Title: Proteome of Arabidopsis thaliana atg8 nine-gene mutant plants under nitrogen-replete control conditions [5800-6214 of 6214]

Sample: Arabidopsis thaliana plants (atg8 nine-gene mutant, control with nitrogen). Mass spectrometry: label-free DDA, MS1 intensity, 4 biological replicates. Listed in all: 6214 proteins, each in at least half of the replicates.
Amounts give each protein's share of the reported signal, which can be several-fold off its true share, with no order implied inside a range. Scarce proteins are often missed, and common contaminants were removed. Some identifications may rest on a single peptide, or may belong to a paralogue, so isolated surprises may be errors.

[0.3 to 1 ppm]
symbol,protein id,name
APK2,O49196,"Adenylyl-sulfate kinase 2, chloroplastic"
At1g29700,AT1G29700,(thale cress) hypothetical protein
At1g53345,AT1G53345,DHHA1 domain protein
At1g53440,C0LGG9,Probable LRR receptor-like serine/threonine-protein kinase At1g53440
At3g07910,AT3G07910,(thale cress) hypothetical protein
At3g15351,AT3G15351,Uncharacterized protein
At4g37310,AT4G37310,"cytochrome P450, family 81, subfamily H, polypeptide 1"
At5g61450,AT5G61450,P-loop containing nucleoside triphosphate hydrolases superfamily protein
ATG101,F4K265,Autophagy-related protein 101
BCHB,F4I9T0,BEACH domain-containing protein B
CYP705A22,Q9LJY5,Cytochrome P450 705A22
DDR4,F4IDY7,DDT domain-containing protein DDR4
DJA6,Q9SJZ7,"Chaperone protein dnaJ A6, chloroplastic"
EX1,Q93YW0,"Protein EXECUTER 1, chloroplastic"
GPDHC1,O22216,"Glycerol-3-phosphate dehydrogenase [NAD(+)] GPDHC1, cytosolic"
JAL9,F4IB95,Jacalin-related lectin 9
LTPG16,Q94AX3,Non-specific lipid transfer protein GPI-anchored 16
MKK5,Q8RXG3,Mitogen-activated protein kinase kinase 5
NADK2,Q9C5W3,"NAD kinase 2, chloroplastic"
PUMP3,Q9XI74,Mitochondrial uncoupling protein 3
PXG3,O22788,Probable peroxygenase 3
TMN3,Q9ZPS7,Transmembrane 9 superfamily member 3

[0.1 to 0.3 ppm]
gene,accession,protein name
AAA1,Q9SEX2,Katanin p60 ATPase-containing subunit A1
AAO,Q8LPL3,L-ascorbate oxidase
ABCA2,Q84K47,ABC transporter A family member 2
ABCB6,Q8LPT1,ABC transporter B family member 6
AGD3,Q5W7F2,ADP-ribosylation factor GTPase-activating protein AGD3
ALKBH1A,Q9SA98,DNA N(6)-methyladenine demethylase ALKBH1A
ALKBH1C,Q9LJH2,DNA N(6)-methyladenine demethylase ALKBH1C
APO1,Q9XIR4,"APO protein 1, chloroplastic"
APRR3,Q9LVG4,Two-component response regulator-like APRR3
APUM2,Q9ZW06,Pumilio homolog 2
APY1,Q9SQG2,Apyrase 1
ARI5,Q8L829,Probable E3 ubiquitin-protein ligase ARI5
ARL8A,Q8VY57,ADP-ribosylation factor-like protein 8a
ASMT,Q9T003,Acetylserotonin O-methyltransferase
At1g01930,AT1G01930,Uncharacterized protein At1g01930
At1g05150,O23052,Uncharacterized TPR repeat-containing protein At1g05150
At1g06240,AT1G06240,Uncharacterized protein At1g06240
At1g08160,Q8VZ13,Uncharacterized protein At1g08160
At1g16000,AT1G16000,outer envelope protein 9.1
At1g19600,AT1G19600,At1g19600
At1g21000,AT1G21000,ABA-INDUCED expression 1
At1g24300,AT1G24300,GYF domain-containing protein
At1g26160,AT1G26160,5'-deoxynucleotidase
At1g27190,O04567,Probable inactive receptor kinase At1g27190
At1g27435,AT1G27435,Uncharacterized protein
At1g28600,Q94F40,GDSL esterase/lipase At1g28600
At1g29660,Q9C7N5,GDSL esterase/lipase At1g29660
At1g54530,AT1G54530,EF-hand domain-containing protein
At1g55830,AT1G55830,(thale cress) hypothetical protein
At1g64500,AT1G64500,F1N19.7
At1g65570,AT1G65570,Pectin lyase-like superfamily protein
At1g70100,AT1G70100,Neurofilament heavy protein
At1g72640,AT1G72640,At1g72640
At1g72910,AT1G72910,"Disease resistance protein, putative"
At1g73170,AT1G73170,P-loop containing nucleoside triphosphate hydrolases superfamily protein
At1g73460,AT1G73460,plant-specific dual-specificity tyrosine phosphorylation-regulated kinase 2A
At1g73940,AT1G73940,(thale cress) hypothetical protein
At1g75560,AT1G75560,CCHC-type domain-containing protein
At1g77520,AT1G77520,At1g77520
At1g77930,AT1G77930,DNA J protein C65
At2g02570,AT2G02570,Splicing Factor 30
At2g04570,Q9SJB4,GDSL esterase/lipase At2g04570
At2g12550,AT2G12550,homolog of human NUB1
At2g15270,AT2G15270,PRKR-interacting protein 1
At2g15900,AT2G15900,SORTING NEXIN 4
At2g23890,AT2G23890,Uncharacterized protein At2g23890
At2g25240,Q9SIR9,Serpin-Z10
At2g27360,Q9ZQI3,GDSL esterase/lipase At2g27360
At2g29260,Q9ZW12,"Tropinone reductase homolog At2g29260, chloroplastic"
At2g34585,AT2G34585,Outer envelope membrane protein 7
At2g35900,AT2G35900,Mal d 1-associated protein
At2g37050,AT2G37050,Salt Induced Malectin-like domain-containing Protein1
At2g39270,Q84JF7,"Probable adenylate kinase 6, chloroplastic"
At2g40800,AT2G40800,AtTim21-like 1
At2g41150,AT2G41150,Plant/protein
At2g42510,AT2G42510,Survival motor neuron interacting protein
At2g44370,AT2G44370,At2g44370
At3g03160,AT3G03160,Endoplasmic reticulum transmembrane protein
At3g03940,AT3G03940,"Photoregulatory Protein Kinase 3, MUT9P-LIKE-KINASE 2, Arabidopsis EL1-like 3"
At3g12650,AT3G12650,Transmembrane protein
AT3G14610.1,AT3G14610.1,"cytochrome P450, family 72, subfamily A, polypeptide 7"
AT3G19780.1,AT3G19780.1,
At3g20650,Q9LHQ7,mRNA cap guanine-N(7) methyltransferase 1
AT3G20960.2,AT3G20960.2,"cytochrome P450, family 705, subfamily A, polypeptide 33"
At3g24530,AT3G24530,AAA-type ATPase family protein / ankyrin repeat family protein
At3g29240,AT3G29240,AT3g29240/MXO21_9
AT3G43470.1,AT3G43470.1,
At3g45740,AT3G45740,Hydrolase family protein / HAD-superfamily protein
At3g46920,AT3G46920,Protein kinase superfamily protein with octicosapeptide/Phox/Bem1p domain
At3g49601,AT3G49601,Pre-mRNA-splicing factor
AT3G49990.1,AT3G49990.1,
At3g53040,Q9LF88,Late embryogenesis abundant protein At3g53040
At3g55600,AT3G55600,At3g55600
At3g59780,AT3G59780,Rhodanese/Cell cycle control phosphatase superfamily protein
At3g61210,AT3G61210,(thale cress) hypothetical protein
At3g61520,Q9M316,"Pentatricopeptide repeat-containing protein At3g61520, mitochondrial"
AT4G00800.1,AT4G00800.1,vacuolar protein sorting 8
At4g01860,AT4G01860,At4g01860
At4g02220,AT4G02220,MYND-type domain-containing protein
AT4G12290.1,AT4G12290.1,Copper Amine Oxidase
At4g14096,Q94B46,F-box/LRR-repeat protein At4g14096
At4g18460,AT4G18460,D-aminoacyl-tRNA deacylase
At4g21020,AT4G21020,Late embryogenesis abundant protein (LEA) family protein
At4g22110,Q0V7W6,Alcohol dehydrogenase-like 5
At4g23540,AT4G23540,ARM repeat superfamily protein
At4g25300,AT4G25300,SRG1-like protein
At4g27720.1,AT4G27720.1,Molybdate-anion transporter
At4g28780,Q9SVU5,GDSL esterase/lipase At4g28780
At4g30830,AT4G30830,GTD-binding domain-containing protein
At4g31130,AT4G31130,(thale cress) hypothetical protein
At4g32610,AT4G32610,Copper ion binding protein
AT4G36090.3,AT4G36090.3,
AT4G36420.1,AT4G36420.1,
AT4G37370.1,AT4G37370.1,"cytochrome P450, family 81, subfamily D, polypeptide 8"
AT4G38920.1,AT4G38920.1,vacuolar-type H(+)-ATPase C3
At5g01390,AT5G01390,J domain-containing protein
At5g05360,AT5G05360,At5g05360
At5g06660,AT5G06660,Calcium load-activated calcium channel
At5g10740,Q8LAY8,Probable protein phosphatase 2C 69
At5g15640,AT5G15640,Mitochondrial substrate carrier family protein
At5g15760,Q9LFV0,Small ribosomal subunit protein cS23y
At5g18440,AT5G18440,nuclear FMRP-interacting protein
At5g20600,AT5G20600,AT5g20600/F7C8_190
At5g20970,AT5G20970,HSP20-like chaperones superfamily protein
At5g24810,AT5G24810,ABC1 family protein
At5g27430,Q53YF3,Signal peptidase complex subunit 3B
At5g28350,AT5G28350,"Quinoprotein amine dehydrogenase, beta chain-like RIC1-like guanyl-nucleotide exchange factor"
At5g34940,Q9FZP1,Heparanase-like protein 3
At5g35735,Q9FKH6,Cytochrome b561 and DOMON domain-containing protein At5g35735
At5g38020,AT5G38020,At5g38020
AT5G38380.1,AT5G38380.1,
At5g42720,AT5G42720,"Beta-1,3-glucanase-like protein"
At5g44600,AT5G44600,S-adenosyl-L-methionine-dependent methyltransferases superfamily protein
At5g47940,AT5G47940,40S ribosomal protein S27
At5g50840,AT5G50840,Alpha-taxilin-like protein
At5g51510,AT5G51510,(thale cress) hypothetical protein
At5g52882,AT5G52882,AT5G52882 protein
At5g53860,AT5G53860,"ANGULATA 7, EMBRYO DEFECTIVE 2737, EMBRYO DEFECTIVE 64"
AT5G58740.1,AT5G58740.1,Nuclear Migration 1
At5g61530,Q3E875,Uncharacterized Rho GTPase-activating protein At5g61530
At5g63280,AT5G63280,(thale cress) hypothetical protein
At5g64090,AT5G64090,HYCCIN 2
ATG4B,Q9M1Y0,Cysteine protease ATG4b
AUG2,O48767,AUGMIN subunit 2
B3GALT2,A8MRC7,"Probable beta-1,3-galactosyltransferase 2"
BG2,P33157,"Glucan endo-1,3-beta-glucosidase, acidic isoform"
BIP3,Q8H1B3,Heat shock 70 kDa protein BIP3
BRIZ1,E5KGE0,BRAP2 RING ZnF UBP domain-containing protein 1
BZIP18,O22873,bZIP transcription factor 18
C50,Q8GUN6,Chaperone protein dnaJ 50
CAND7,F4JY11,Protein CANDIDATE G-PROTEIN COUPLED RECEPTOR 7
CDKC-2,Q8W4P1,Cyclin-dependent kinase C-2
CKL7,Q9FFH8,Casein kinase 1-like protein 7
COX17-1,Q9LJQ9,Cytochrome c oxidase copper chaperone 1
CPL1,Q5YDB6,RNA polymerase II C-terminal domain phosphatase-like 1
CRB,P15456,12S seed storage protein CRB
CRWN1,F4HRT5,Protein CROWDED NUCLEI 1
CRWN4,Q9FLH0,Protein CROWDED NUCLEI 4
CRY1,Q43125,Cryptochrome-1
CSU2,F4HVZ5,Protein COP1 SUPPRESSOR 2
CSY5,Q9M1D3,"Citrate synthase 5, mitochondrial"
CXE1,Q9LMA7,Probable carboxylesterase 1
CYCT1-5,Q9FKE6,Cyclin-T1-5
CYP79B2,O81346,Tryptophan N-monooxygenase 1
DEK2,Q84JB7,DEK domain-containing chromatin-associated protein 2
DGS1,Q8GUK1,"Protein DGS1, mitochondrial"
DJ1C,Q8VY09,Protein DJ-1 homolog C
DTX16,Q9FHB6,Protein DETOXIFICATION 16
ECT1,Q3MK94,YTH domain-containing protein ECT1
EHD1,Q94CF0,EH domain-containing protein 1
ENODL9,Q9LJU1,Early nodulin-like protein 9
ERF113,Q9LYU3,Ethylene-responsive transcription factor ERF113
EZA1,Q9ZSM8,Histone-lysine N-methyltransferase EZA1
FAX6,Q9LJU6,Protein FATTY ACID EXPORT 6
FCLY,P57681,Farnesylcysteine lyase
FHY1,Q84VZ1,"Flavin mononucleotide hydrolase 1, chloroplatic"
FKBP65,Q9FJL3,Peptidyl-prolyl cis-trans isomerase FKBP65
FPG1,O80358,Formamidopyrimidine-DNA glycosylase
FTSHI1,O22993,"Probable inactive ATP-dependent zinc metalloprotease FTSHI 1, chloroplastic"
GA2,Q9SAK2,"Ent-kaur-16-ene synthase, chloroplastic"
GLC,O80816,Acyltransferase GLAUCE
GLN1-5,Q8GXW5,Glutamine synthetase cytosolic isozyme 1-5
GRXC1,Q8L8T2,Glutaredoxin-C1
GULLO3,Q9LYD8,L-gulonolactone oxidase 3
HAB1,Q9CAJ0,Protein phosphatase 2C 16
HMT3,Q8LAX0,Homocysteine S-methyltransferase 3
IAR1,Q9M647,IAA-alanine resistance protein 1
JAL8,F4IB94,Jacalin-related lectin 8
JMJ31,F4K2M8,Lysine-specific demethylase JMJ31
KAKU4,Q949W6,Protein KAKU4
KEA1,Q9ZTZ7,"K(+) efflux antiporter 1, chloroplastic"
KIN13A,Q940B8,Kinesin-like protein KIN-13A
KLCR2,Q9LII8,Protein KINESIN LIGHT CHAIN-RELATED 2
LDL1,Q8VXV7,Lysine-specific histone demethylase 1 homolog 1
LIP1,Q9ZWT1,"Lipoyl synthase, mitochondrial"
LTP10,Q9LZV9,Non-specific lipid-transfer protein 10
LTPG13,O64864,Non-specific lipid transfer protein GPI-anchored 13
LUH,O48847,Transcriptional corepressor LEUNIG_HOMOLOG
MAA3,B6SFA4,Probable helicase MAGATAMA 3
MAP70.3,Q9ZUA3,Microtubule-associated protein 70-3
MBF1B,Q9LXT3,Multiprotein-bridging factor 1b
MEB1,Q8W4P8,Membrane protein of ER body 1
MLS,Q9LZC3,Malate synthase
MNS1,Q9C512,"Mannosyl-oligosaccharide 1,2-alpha-mannosidase MNS1"
MOS1,Q9SB63,Protein MODIFIER OF SNC1 1
MRL1,Q0WLC6,"Pentatricopeptide repeat-containing protein MRL1, chloroplastic"
MRS2-11,Q058N4,"Magnesium transporter MRS2-11, chloroplastic"
MTP1,Q9ZT63,Metal tolerance protein 1
NFYB10,Q67XJ2,Nuclear transcription factor Y subunit B-10
NFYB2,Q9FGJ3,Nuclear transcription factor Y subunit B-2
NOA1,Q66GP9,"NO-associated protein 1, chloroplastic/mitochondrial"
NPC4,Q9SRQ7,Non-specific phospholipase C4
NUP107,Q8L748,Nuclear pore complex protein NUP107
NUP133,F4IGA5,Nuclear pore complex protein NUP133
NUP50B,Q9LW88,Nuclear pore complex protein NUP50B
OEP80,Q9C5J8,"Outer envelope protein 80, chloroplastic"
PANK1,O80765,Pantothenate kinase 1
PARG2,Q8VYA1,Probable poly(ADP-ribose) glycohydrolase 2
PCMP-E95,Q9LIE7,"Pentatricopeptide repeat-containing protein At3g22150, chloroplastic"
PCMP-H18,Q56XI1,"Pentatricopeptide repeat-containing protein At1g09410, mitochondrial"
PCMP-H33,O82380,"Pentatricopeptide repeat-containing protein At2g29760, chloroplastic"
PER31,Q9LHA7,Peroxidase 31
PGL5,Q8LEV7,Probable 6-phosphogluconolactonase 5
PHOT2,P93025,Phototropin-2
PIRL1,Q9FFJ3,Plant intracellular Ras-group-related LRR protein 1
PIRL3,Q8W4Q3,Plant intracellular Ras-group-related LRR protein 3
PLA1,F4HX15,Phospholipase A I
PME26,Q9LUL8,Putative pectinesterase/pectinesterase inhibitor 26
PNC1,Q9MA90,Peroxisomal adenine nucleotide carrier 1
PNC2,Q8VZS0,Peroxisomal adenine nucleotide carrier 2
POT13,Q8LPL8,Potassium transporter 13
PRA1F2,Q9C889,PRA1 family protein F2
PSBY,O49347,"Photosystem II reaction center proteins PsbY, chloroplastic"
PSI1,Q9XID5,Protein PSK SIMULATOR 1
PUB48,Q3E9F5,U-box domain-containing protein 48
QUA2,Q9C9Q8,Probable pectin methyltransferase QUA2
RER1A,O48670,Protein RER1A
RH35,Q9LU46,DEAD-box ATP-dependent RNA helicase 35
RLP4,F4HWL3,Receptor-like protein 4
RPL36AA,O23290,Large ribosomal subunit protein eL42z/eL42y
RST1,Q7XZF5,Protein RST1
SCAR2,Q5XPJ9,Protein SCAR2
SIS8,Q9C9U5,Probable serine/threonine-protein kinase SIS8
SKIP1,Q9FDX1,F-box protein SKIP1
SLD1,Q9ZRP7,Delta(8)-fatty-acid desaturase 1
SMC3,Q56YN8,Structural maintenance of chromosomes protein 3
SMG7,A9QM73,Nonsense-mediated mRNA decay factor SMG7
SNI1,Q9SWA6,Negative regulator of systemic acquired resistance SNI1
SNX2B,B9DFS6,Sorting nexin 2B
SPHK2,F2Y4A3,Sphingosine kinase 2
SPT16,O82491,FACT complex subunit SPT16
SUGTL4,Q9SCW7,Sugar transporter ERD6-like 1
TAF6,Q9MAU3,Transcription initiation factor TFIID subunit 6
TFIIA-S,Q39236,Transcription initiation factor IIA subunit 2
THAS1,Q9FI37,Thalianol synthase 1
THIM,Q9LIQ4,Hydroxyethylthiazole kinase
THO5B,F4K4J0,THO complex subunit 5B
TOM2A,Q9C5W7,Tobamovirus multiplication protein 2A
U2AF35A,Q9S709,Splicing factor U2af small subunit A
UBL5,Q9FGZ9,Ubiquitin-like protein 5
UBP23,Q9FPS4,Ubiquitin carboxyl-terminal hydrolase 23
UEV1A,Q93YP0,Ubiquitin-conjugating enzyme E2 variant 1A
UGT72E2,Q9LVR1,UDP-glycosyltransferase 72E2
UGT79B4,Q9LJA6,UDP-glycosyltransferase 79B4
UTR3,Q9M9S6,UDP-galactose/UDP-glucose transporter 3
VDAC5,Q9M2W6,Putative mitochondrial outer membrane protein porin 5
VHA-c2,P59228,V-type proton ATPase subunit c2
VLN1,O81643,Villin-1
VPS60-2,Q9FMC5,Vacuolar protein sorting-associated protein 60.2
VTE4,Q9ZSK1,"Tocopherol O-methyltransferase, chloroplastic"
WLIM1,Q94JX5,LIM domain-containing protein WLIM1
XRN3,Q9FQ03,5'-3' exoribonuclease 3

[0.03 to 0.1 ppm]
symbol,protein id,protein
ADT1,Q9SA96,"Arogenate dehydratase/prephenate dehydratase 1, chloroplastic"
APX6,Q8GY91,Putative L-ascorbate peroxidase 6
APY2,Q9SPM5,Apyrase 2
AT1G27760.3,AT1G27760.3,SALT-TOLERANCE 32
At1g31550,Q9C857,GDSL esterase/lipase At1g31550
At1g43900,Q8VZN9,Probable protein phosphatase 2C 11
At1g45150,AT1G45150,"Alpha-1,6-mannosyl-glycoprotein 2-beta-N-acetylglucosaminyltransferase"
At1g48430,AT1G48430,AT1G48430 protein
At1g54720,AT1G54720,Transmembrane protein
At1g58110,AT1G58110,Basic-leucine zipper (BZIP) transcription factor family protein
At1g61730,Q9SYA9,Probable transcription factor At1g61730
At1g79270,AT1G79270,evolutionarily conserved C-terminal region 8
At2g20560,AT2G20560,DNAJ protein
AT2G21450.2,AT2G21450.2,chromatin remodeling 34
At2g22795,AT2G22795,Uncharacterized protein
At2g23940,AT2G23940,Transmembrane protein
At2g39360,O80623,Probable receptor-like protein kinase At2g39360
At2g42310,AT2G42310,Uncharacterized protein
At3g05730,Q9M9M3,Defensin-like protein 205
At3g08840,AT3G08840,D-alanine-D-alanine ligase family
At3g17160,AT3G17160,At3g17160
At3g24255,AT3G24255,RNA-directed DNA polymerase (Reverse transcriptase)-related family protein
At3g26100,AT3G26100,RCC1-like domain-containing protein
At3g47420,Q9C5L3,Putative glycerol-3-phosphate transporter 1
AT3G48050.1,AT3G48050.1,'shuttle' in chinese
At3g57780,AT3G57780,Nucleolar-like protein
At4g09580,Q8L586,Uncharacterized membrane protein At4g09580
At4g17540,AT4G17540,Uncharacterized protein
At4g19150,AT4G19150,Ankyrin repeat family protein
At4g24100,AT4G24100,Protein kinase domain-containing protein
At4g30490,AT4G30490,AFG1-like ATPase family protein
At4g32175,AT4G32175,Ribosomal RNA-processing protein 40
At4g32680,AT4G32680,GET1-interacting protein
At4g33550,AT4G33550,At4g33550
At5g03440,AT5G03440,(thale cress) hypothetical protein
At5g05960,AT5G05960,AT5G05960 protein
At5g10910,AT5G10910,Chloroplast MraW-Like
At5g20200,AT5G20200,NUCLEOPORIN 82
At5g22100,Q9C578,Probable RNA 3'-terminal phosphate cyclase-like protein
At5g23340,AT5G23340,(thale cress) hypothetical protein
At5g24060,AT5G24060,Pentatricopeptide repeat (PPR) superfamily protein
AT5G43250.1,AT5G43250.1,"nuclear factor Y, subunit C13"
ATG5,Q9FFI2,Autophagy protein 5
AUG7,Q0WTP1,AUGMIN subunit 7
BGLU10,Q93ZI4,Beta-glucosidase 10
BSK3,Q8W4L3,Serine/threonine-protein kinase BSK3
CHR24,Q8W103,Protein CHROMATIN REMODELING 24
CKS2,Q9SJJ5,Cyclin-dependent kinases regulatory subunit 2
CRRSP57,Q9FHD5,Cysteine-rich repeat secretory protein 57
CSLD3,Q9M9M4,Cellulose synthase-like protein D3
CYP705A1,Q0WQ07,Cytochrome P450 705A1
DCP2,Q8GW31,mRNA-decapping enzyme subunit 2
DF1,Q9C6K3,Trihelix transcription factor DF1
FC2,O04921,"Ferrochelatase-2, chloroplastic"
FLA15,Q9FT45,Fasciclin-like arabinogalactan protein 15
GI,Q9SQI2,Protein GIGANTEA
GNTI,Q9XGM8,"Alpha-1,3-mannosyl-glycoprotein 2-beta-N-acetylglucosaminyltransferase"
HMA1,Q9M3H5,"Probable cadmium/zinc-transporting ATPase HMA1, chloroplastic"
LAX2,Q9S836,Auxin transporter-like protein 2
LOX6,Q9CAG3,"Lipoxygenase 6, chloroplastic"
LTPG2,Q9LZH5,Non-specific lipid transfer protein GPI-anchored 2
LUL2,Q9LFH6,Probable E3 ubiquitin-protein ligase LUL2
MCM4,Q0WVF5,DNA replication licensing factor MCM4
MED12,H3K2Y6,Mediator of RNA polymerase II transcription subunit 12
MSL9,Q84M97,Mechanosensitive ion channel protein 9
MTERF6,Q9SZL6,"Transcription termination factor MTERF6, chloroplastic/mitochondrial"
NOC3,F4IDJ0,Nucleolar complex-associated protein 3
NPF8.3,P46032,Protein NRT1/ PTR FAMILY 8.3
NRPB9B,Q8L5V0,"DNA-directed RNA polymerases II, IV and V subunit 9B"
NSP3,O04318,Thiohydroximate-O-sulfate sulfur/sulfate-lyase (nitrile-forming) NSP3
NUF2,Q8RXJ0,Kinetochore protein NUF2 homolog
OCT1,F4KDA5,"Mitochondrial intermediate peptidase, mitochondrial"
PAT07,Q0WQK2,Probable protein S-acyltransferase 7
PHYD,P42497,Phytochrome D
PME61,Q9FK05,Probable pectinesterase/pectinesterase inhibitor 61
PNSL3,Q9SGH4,"Photosynthetic NDH subunit of lumenal location 3, chloroplastic"
PRL1,Q42384,Protein pleiotropic regulatory locus 1
PUP18,Q9C508,Probable purine permease 18
PVA41,Q1ECE0,Vesicle-associated protein 4-1
RAPTOR1,Q93YQ1,Regulatory-associated protein of TOR 1
RCF3,Q8W4B1,RNA-binding KH domain-containing protein RCF3
RGTA2,Q9FJ32,Geranylgeranyl transferase type-2 subunit alpha 2
RH10,Q8GY84,DEAD-box ATP-dependent RNA helicase 10
RPS29A,Q680P8,Small ribosomal subunit protein uS14z/uS14y/uS14x
SCL13,Q9M0M5,Scarecrow-like protein 13
SPP1,Q9C8J4,Probable sucrose-phosphatase 1
SR45,Q9SEE9,Serine/arginine-rich splicing factor SR45
STR8,F4I933,"Rhodanese-like domain-containing protein 8, chloroplastic"
TCP8,Q9C518,Transcription factor TCP8
TOL9,Q8L860,TOM1-like protein 9
TOZ,Q9LFE2,Protein TORMOZ EMBRYO DEFECTIVE
UGT72E3,O81498,UDP-glycosyltransferase 72E3
USPL1,Q9XI99,BURP domain protein USPL1
VPS3,F4I312,Vacuolar sorting protein 3
WIT1,Q8L7E5,WPP domain-interacting tail-anchored protein 1
WRKY1,Q9SI37,WRKY transcription factor 1
XRCC1,Q24JK4,DNA-repair protein XRCC1
ycf2-A,P56786,Protein Ycf2

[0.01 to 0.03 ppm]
gene name,accession,description
AAE2,Q9SEY5,Isovalerate--CoA ligase AAE2
ARP,P45951,"DNA-(apurinic or apyrimidinic site) endonuclease, chloroplastic"
At1g01770,AT1G01770,Propionyl-CoA carboxylase
At1g08760,AT1G08760,CORTICAL MICROTUBULE DISORDERING2
At1g47970,AT1G47970,At1g47970
At1g75190,AT1G75190,Uncharacterized protein
At2g40070,AT2G40070,Basic Proline-rich Protein 1
At2g45250,AT2G45250,Uncharacterized protein At2g45250
At2g45260,AT2G45260,"constitutively stressed 1, CHIQUITA1"
At3g01660,AT3G01660,At3g01660
At3g10130,Q9SR77,"Heme-binding-like protein At3g10130, chloroplastic"
At3g23540,AT3G23540,Serine aminopeptidase S33 domain-containing protein
At4g01000,AT4G01000,At4g01000
At4g17280,Q8VYH6,Cytochrome b561 and DOMON domain-containing protein At4g17280
At5g12260,AT5G12260,Uncharacterized protein
At5g15030,AT5G15030,Paired amphipathic helix (PAH2) superfamily protein
At5g43450,Q9LSW6,1-aminocyclopropane-1-carboxylate oxidase homolog 10
At5g64160,AT5G64160,(thale cress) hypothetical protein
ATJ8,Q9SAG8,"Chaperone protein dnaJ 8, chloroplastic"
BGAL17,Q93Z24,Beta-galactosidase 17
CASP3,Q9ZQI2,Casparian strip membrane protein 3
CRK10,Q8GYA4,Cysteine-rich receptor-like protein kinase 10
GOLS2,Q9FXB2,Galactinol synthase 2
HSP23.5,Q9FGM9,"23.5 kDa heat shock protein, mitochondrial"
LWD1,Q9LPV9,WD repeat-containing protein LWD1
MBP2C,Q9LEZ4,Protein MICROTUBULE BINDING PROTEIN 2C
MCU2,Q8VYR0,"Calcium uniporter protein 2, mitochondrial"
OFUT15,F4HYR4,O-fucosyltransferase 15
PAPS4,Q8VYW1,Nuclear poly(A) polymerase 4
PBL27,Q1PDV6,Serine/threonine-protein kinase PBL27
RIBF2,Q8VZR0,"FAD synthetase 2, chloroplastic"
RRP44A,Q9SHL7,Exosome complex exonuclease RRP44 homolog A
SCPL3,Q9CAU1,Serine carboxypeptidase-like 3
TAF15,Q9AST1,Transcription initiation factor TFIID subunit 15

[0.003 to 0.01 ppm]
gene,protein id,description
AFB2,Q9LW29,Protein AUXIN SIGNALING F-BOX 2
APUM4,Q9SS47,Pumilio homolog 4
At1g05070,AT1G05070,At1g05070/T7A14_6
At2g41450,AT2G41450,N-acetyltransferase
EREL1,F4JTJ2,PX domain-containing protein EREL1
IPK1,Q93YN9,Inositol-pentakisphosphate 2-kinase
KIN7K,F4J8L3,"Kinesin-like protein KIN-7K, chloroplastic"
LOG2,Q9S752,Probable E3 ubiquitin-protein ligase LOG2
TRAF1A,Q8RY18,TNF receptor-associated factor homolog 1a